## 2-oxo-4-hydroxy-4-carboxy-5-ureidoimidazoline decarboxylase (Urad), Rattus norvegicus

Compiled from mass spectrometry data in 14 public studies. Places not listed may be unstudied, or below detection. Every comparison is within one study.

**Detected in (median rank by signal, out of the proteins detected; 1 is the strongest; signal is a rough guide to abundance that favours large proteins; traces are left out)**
- primary hepatocytes — no. 600 of 2200 (1 study)
- liver — no. 810 of 3500 (9 studies, middle half 440 to 940)
- ovary — no. 1300 of 2400 (1 study)
- kidney — no. 3900 of 7600 (2 studies, 3400 to 4400)

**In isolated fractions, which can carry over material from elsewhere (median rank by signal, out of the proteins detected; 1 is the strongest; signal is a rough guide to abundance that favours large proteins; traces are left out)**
- liver, microsomes — no. 1400 of 5400 (1 study)

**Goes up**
- pregnancy (day 18 of gestation) vs non-pregnant, in liver of adult female Wistar rats: 1.5-fold (n=7)
- morphine (10 mg/kg daily, 10 days) vs saline control, in liver microsomal fraction of adult male Wistar rats: 1.6-fold (n=3)

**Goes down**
- pork protein diet vs casein diet, in liver of male Sprague-Dawley rats: 3.2-fold (n=10)
- beef protein diet vs casein diet, in liver of male Sprague-Dawley rats: 3-fold (n=10)

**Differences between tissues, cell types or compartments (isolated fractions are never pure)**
- kidney vs liver, in Rattus norvegicus: quantified only in liver (n=3)
- testis vs liver, in Rattus norvegicus: quantified only in liver (n=3)